## UCH3 Ubiquitin carboxyl-terminal hydrolase 3 in Arabidopsis thaliana

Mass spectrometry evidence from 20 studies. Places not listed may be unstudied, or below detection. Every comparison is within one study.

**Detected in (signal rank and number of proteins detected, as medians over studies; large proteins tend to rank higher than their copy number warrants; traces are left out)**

dry seed	no. 440 of 2800 (1 study)
cell suspension culture	no. 1300 of 4800 (1 study)
mature pollen	no. 1500 of 3700 (1 study)
whole plant	no. 1800 of 4900 (3 studies, 1300 to 2200)
seed	no. 2700 of 7800 (1 study)
seedling	no. 2500 of 5400 (8 studies, middle half 1700 to 2600)
leaf	no. 2200 of 3200 (3 studies, 1600 to 2500)

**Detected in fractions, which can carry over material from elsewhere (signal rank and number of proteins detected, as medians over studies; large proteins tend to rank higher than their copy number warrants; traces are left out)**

cell suspension culture, soluble fraction	no. 310 of 6000 (1 study)

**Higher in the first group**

seeds of Arabidopsis thaliana accession Cvi-0 vs seeds of Arabidopsis thaliana accession Col-0 | Cvi-0 vs Col-0, imbibed seeds, monosomal fraction | 2.2x (n=3)
seeds of Arabidopsis thaliana accession Cvi-0 vs seeds of Arabidopsis thaliana accession Col-0 | Cvi-0 vs Col-0, imbibed seeds, polysomal fraction | 4x (n=3)
Arabidopsis thaliana Col-0 plants | nitrogen starvation vs control with nitrogen | 1.7x (n=4)
Arabidopsis thaliana plants | nitrogen starvation vs control with nitrogen, in atg5 knockout | 1.9x (n=4)